Title: Escherichia coli thiD (Hydroxymethylpyrimidine/phosphomethylpyrimidine kinase) [P76422]

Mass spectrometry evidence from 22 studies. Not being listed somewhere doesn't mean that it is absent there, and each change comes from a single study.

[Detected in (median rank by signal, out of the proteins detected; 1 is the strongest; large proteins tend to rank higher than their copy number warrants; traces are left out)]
- cultured cells (Escherichia coli with Piromyces finnis) — rank 520 of 1600 (1 study)
- cultured cells — rank 680 of 2000 (17 studies, middle half 540 to 1100)

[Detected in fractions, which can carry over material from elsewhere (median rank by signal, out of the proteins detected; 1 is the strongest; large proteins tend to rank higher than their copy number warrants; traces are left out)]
- cultured cells, insoluble fraction — rank 170 of 2200 (1 study)
- cultured cells, soluble fraction — rank 430 of 2100 (1 study)

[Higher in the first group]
- Escherichia coli W3110 Δrha cells carrying a rhamnose-inducible expression vector, grown in LB | periplasmic hGH production (DsbA signal peptide) vs empty vector | quantified only in DsbA-hGH (n=3)
- Escherichia coli W3110 Δrha cells carrying a rhamnose-inducible expression vector, grown in LB | periplasmic hGH production (Hbp signal peptide) vs empty vector | quantified only in Hbp-hGH (n=3)
- Escherichia coli W3110 Δrha cells carrying a rhamnose-inducible expression vector, grown in LB | periplasmic hGH production (OmpA signal peptide) vs empty vector | quantified only in OmpA-hGH (n=3)
- uropathogenic Escherichia coli CFT073 cells grown in MOPS glucose minimal medium | aerobic vs anaerobic growth, wild type | 1.7× (n=3)
- Escherichia coli K-12 MG1655 cells grown in MOPS glucose minimal medium | fur deletion vs wild type, aerobic growth | 1.6× (n=3)
- Escherichia coli K-12 cells growing in LB | 90 min outgrowth vs stationary phase (0 min) | 14× (n=2)
- Escherichia coli ATCC 25922 cells grown in LB to early stationary phase | corramycin (0.125x MIC) vs DMSO | 2× (n=4)
- soluble fraction of E. coli delta metC cells grown in minimal medium to stationary phase | Resc4 expression vs natural metC expression | 2× (n=3)

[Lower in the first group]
- engineered formatotrophic Escherichia coli K4 strains | evolved K4Me2 vs K4e parental strain | 1.6× (n=3)
- Escherichia coli BLR(DE3) cells grown in Luria Bertani broth | stationary phase (22 h) vs exponential phase (3 h) | 4.6× (n=5)
- engineered E. coli strain MX203 cultures | 0.05 mM IPTG vs no IPTG, phaB plasmid | 1.6× (n=3)

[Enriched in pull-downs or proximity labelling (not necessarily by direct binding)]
- pull-downs from Escherichia coli MG1655 lysate with His-tag immobilized DXPS | DXPS pull-down vs blank control | 3.2× (n=3, technical repeats)